etf1b, Eukaryotic peptide chain release factor subunit 1 in Danio rerio [Q803E5]

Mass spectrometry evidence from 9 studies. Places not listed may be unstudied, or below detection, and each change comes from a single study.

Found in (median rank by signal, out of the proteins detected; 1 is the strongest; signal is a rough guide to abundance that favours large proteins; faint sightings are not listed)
  PAC2 cells	#280 of 6400 (1 study)
  gut	#290 of 480 (1 study)
  endothelial cells	#600 of 2000 (1 study)
  atrium	#1000 of 5300 (1 study)
  ventricle	#1100 of 5000 (1 study)
  larval trunk	#1300 of 5700 (1 study)
  sperm	#1100 of 4700 (1 study)
  embryo	#1100 of 2700 (2 studies, 590 to 1500)
  eye	#1400 of 2700 (1 study)

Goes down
  day 28 (late stationary phase) vs day 4 (early exponential phase), in zebrafish PAC2 embryonic cell line cultured cells: 1.8× (n=3)
  day 18 (early stationary phase) vs day 7 (mid-exponential phase), in zebrafish PAC2 embryonic cell line cultured cells: 1.6× (n=3)